## Liver microsomal proteins in three-day-old versus adult Göttingen minipigs

Liver microsomes from Göttingen minipig piglets three days after birth were compared with those of adult males. The comparison tracks the early postnatal maturation of cytochrome P450 and other drug-metabolising enzymes. The adult livers came from a separate source.

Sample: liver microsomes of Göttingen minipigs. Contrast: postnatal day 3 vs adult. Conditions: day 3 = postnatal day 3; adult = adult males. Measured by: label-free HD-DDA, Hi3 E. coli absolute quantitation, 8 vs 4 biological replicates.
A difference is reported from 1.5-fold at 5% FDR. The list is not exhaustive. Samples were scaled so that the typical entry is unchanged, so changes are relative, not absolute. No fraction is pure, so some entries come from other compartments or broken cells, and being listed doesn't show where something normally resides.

Of 236 proteins tested, 47 were higher and 53 lower in “day 3” than in “adult”.

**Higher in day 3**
  CCT3, T-complex protein 1 subunit gamma [8.8-fold, 8/8 agree]
  FTH1, Ferritin heavy chain [3.2-fold, 8/8 agree]
  APOA4, Apolipoprotein A-IV [3.1-fold, 8/8 agree]
  FTL, Ferritin light chain [2.9-fold, 8/8 agree]
  S100A12, Protein S100-A12 [2.6-fold, 8/8 agree]
  RPL35, Large ribosomal subunit protein uL29 [2.5-fold, 8/8 agree]
  RPL10, Large ribosomal subunit protein uL16 [2.5-fold, 8/8 agree]
  HMGB2, High mobility group protein B2 [2.4-fold, 8/8 agree]
  HMGB1, High mobility group protein B1 [2.3-fold, 8/8 agree]
  RPS17, Small ribosomal subunit protein eS17 [2.3-fold, 8/8 agree]
  RPL29, Large ribosomal subunit protein eL29 [2.3-fold, 8/8 agree]
  MAN1A1, Mannosyl-oligosaccharide 1,2-alpha-mannosidase IA [2.3-fold, 8/8 agree]
  LMNA, Prelamin-A/C [2.2-fold, 8/8 agree]
  RPL23, Large ribosomal subunit protein uL14 [2.2-fold, 8/8 agree]
  PTBP1, Polypyrimidine tract-binding protein 1 [2.2-fold, 8/8 agree]
  RPS3, Small ribosomal subunit protein uS3 [2.1-fold, 8/8 agree]
  SRSF2, Serine/arginine-rich splicing factor 2 [2.1-fold, 8/8 agree]
  P01846, Ig lambda chain C region [2-fold, 7/8 agree]
  EIF4A3, Eukaryotic initiation factor 4A-III [2-fold, 8/8 agree]
  RPL27, Large ribosomal subunit protein eL27 [2-fold, 8/8 agree]
  RPL15, Large ribosomal subunit protein eL15 [2-fold, 8/8 agree]
  RAB1A, Ras-related protein Rab-1A [2-fold, 8/8 agree]
  RPS18, Small ribosomal subunit protein uS13 [2-fold, 8/8 agree]
  RPLP2, Large ribosomal subunit protein P2 [1.9-fold, 8/8 agree]
  TF, Serotransferrin [1.9-fold, 8/8 agree]
  RPS13, Small ribosomal subunit protein uS15 [1.9-fold, 8/8 agree]
  RPS16, Small ribosomal subunit protein uS9 [1.9-fold, 8/8 agree]
  RPS21, Small ribosomal subunit protein eS21 [1.9-fold, 8/8 agree]
  RPL31, Large ribosomal subunit protein eL31 [1.8-fold, 8/8 agree]
  RPL5, Large ribosomal subunit protein uL18 [1.8-fold, 8/8 agree]
  RPS20, Small ribosomal subunit protein uS10 [1.8-fold, 8/8 agree]
  RPLP0, Large ribosomal subunit protein uL10 [1.8-fold, 7/8 agree]
  RPS15, Small ribosomal subunit protein uS19 [1.7-fold, 8/8 agree]
  ANXA1, Annexin A1 [1.7-fold, 8/8 agree]
  RPS12, Small ribosomal subunit protein eS12 [1.7-fold, 8/8 agree]
  RPL32, Large ribosomal subunit protein eL32 [1.7-fold, 8/8 agree]
  RPS19, Small ribosomal subunit protein eS19 [1.6-fold, 8/8 agree]
  MYL6, Myosin light polypeptide 6 [1.6-fold, 7/8 agree]
  RPL11, Large ribosomal subunit protein uL5 [1.6-fold, 8/8 agree]
  RPL14, Large ribosomal subunit protein eL14 [1.6-fold, 8/8 agree]
  RPSA, Small ribosomal subunit protein uS2 [1.6-fold, 8/8 agree]
  RPS23, Small ribosomal subunit protein uS12 [1.6-fold, 8/8 agree]
  RPL6, Large ribosomal subunit protein eL6 [1.6-fold, 8/8 agree]
  PPIA, Peptidyl-prolyl cis-trans isomerase A [1.6-fold, 8/8 agree]
  RPL3, Large ribosomal subunit protein uL3 [1.6-fold, 8/8 agree]
  RPL10A, Large ribosomal subunit protein uL1 [1.6-fold, 8/8 agree]
  RPL36A, Large ribosomal subunit protein eL42 [1.5-fold, 8/8 agree]

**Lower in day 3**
  MMUT, Methylmalonyl-CoA mutase, mitochondrial [79-fold, 3/3 agree]
  FMO1, Flavin-containing monooxygenase 1 [23-fold, 8/8 agree]
  COMT, Catechol O-methyltransferase [21-fold, 4/4 agree]
  CYP3A46, Cytochrome P450 [20-fold, 8/8 agree]
  CYP4A21, Taurochenodeoxycholic 6 alpha-hydroxylase [14-fold, 8/8 agree]
  B5LX22, Cytochrome P450 CYP3A [11-fold, 8/8 agree]
  CYP2C34, Cytochrome P450 2C34 [11-fold, 8/8 agree]
  CYP51A1, Cytochrome P450, family 51, subfamily A, polypeptide 1 [9.8-fold, 8/8 agree]
  CYP2C49, Cytochrome P450 2C49 [8.8-fold, 8/8 agree]
  CYP3A22, Cytochrome P450 subfamily IIIA polypeptide 22 isoform 1 [8.8-fold, 8/8 agree]
  CYP2D25, Vitamin D(3) 25-hydroxylase [8.3-fold, 8/8 agree]
  MGST1, Microsomal glutathione S-transferase 1 [8.3-fold, 8/8 agree]
  Q29550, Liver carboxylesterase [7-fold, 8/8 agree]
  CYP2D6, Cytochrome P450 family 2 subfamily D polypeptide 6 [6.4-fold, 8/8 agree]
  MT-CO2, Cytochrome c oxidase subunit 2 [3.8-fold, 8/8 agree]
  CYB5R3, NADH-cytochrome b5 reductase 3 [3.5-fold, 8/8 agree]
  PRDX6, Peroxiredoxin-6 [3.4-fold, 8/8 agree]
  CYB5A, Cytochrome b5 [3-fold, 8/8 agree]
  EPHX1, Epoxide hydrolase 1 [2.9-fold, 8/8 agree]
  MTTP, Microsomal triglyceride transfer protein large subunit [2.8-fold, 8/8 agree]
  PCCB, Propionyl-CoA carboxylase beta chain, mitochondrial [2.8-fold, 8/8 agree]
  BHMT, Betaine--homocysteine S-methyltransferase 1 [2.7-fold, 8/8 agree]
  HPRT1, Hypoxanthine-guanine phosphoribosyltransferase [2.6-fold, 8/8 agree]
  CTSD, Cathepsin D [2.6-fold, 8/8 agree]
  OTC, Ornithine transcarbamylase, mitochondrial [2.5-fold, 8/8 agree]
  ALDH2, Aldehyde dehydrogenase, mitochondrial [2.5-fold, 8/8 agree]
  MAOB, Amine oxidase [flavin-containing] B [2.5-fold, 8/8 agree]
  CAT, Catalase [2.4-fold, 8/8 agree]
  ARG1, Arginase-1 [2.3-fold, 8/8 agree]
  FAAH, Fatty-acid amide hydrolase 1 [2.3-fold, 8/8 agree]
  HBB, Hemoglobin subunit beta [2.3-fold, 8/8 agree]
  P51781, Glutathione S-transferase alpha M14 [2.3-fold, 8/8 agree]
  PGRMC1, Membrane-associated progesterone receptor component 1 [2.2-fold, 8/8 agree]
  HBA, Hemoglobin subunit alpha [2-fold, 8/8 agree]
  CRYZ, Quinone oxidoreductase [2-fold, 8/8 agree]
  SOD1, Superoxide dismutase [Cu-Zn] [1.9-fold, 8/8 agree]
  HADH, Hydroxyacyl-coenzyme A dehydrogenase, mitochondrial [1.9-fold, 7/8 agree]
  GOT1, Aspartate aminotransferase, cytoplasmic [1.8-fold, 8/8 agree]
  DBI, Acyl-CoA-binding protein [1.8-fold, 8/8 agree]
  GNA11, Guanine nucleotide-binding protein subunit alpha-11 [1.8-fold, 8/8 agree]
  PF4, Platelet factor 4 [1.8-fold, 8/8 agree]
  FABP1, Fatty acid-binding protein, liver [1.7-fold, 8/8 agree]
  GSTP1, Glutathione S-transferase P [1.7-fold, 8/8 agree]
  ETFDH, Electron transfer flavoprotein-ubiquinone oxidoreductase, mitochondrial [1.7-fold, 8/8 agree]
  TPI1, Triosephosphate isomerase [1.7-fold, 8/8 agree]
  TMSB4, Thymosin beta-4 [1.7-fold, 8/8 agree]
  ANXA4, Annexin A4 [1.7-fold, 8/8 agree]
  VCP, Transitional endoplasmic reticulum ATPase [1.6-fold, 8/8 agree]
  HEBP1, Heme-binding protein 1 [1.6-fold, 8/8 agree]
  ALB, Albumin [1.6-fold, 8/8 agree]
  CYP20A1, Cytochrome P450 20A1 [1.6-fold, 8/8 agree]
  SUMO2, Small ubiquitin-related modifier 2 [1.6-fold, 8/8 agree]
  CTH, Cystathionine gamma-lyase [1.5-fold, 7/8 agree]

FMO1, COMT and many cytochrome P450s, including the CYP3A, CYP2C and CYP2D forms, are far lower in the neonates. Ferritin, chaperonin subunit CCT3, HMGB proteins and many ribosomal proteins are higher.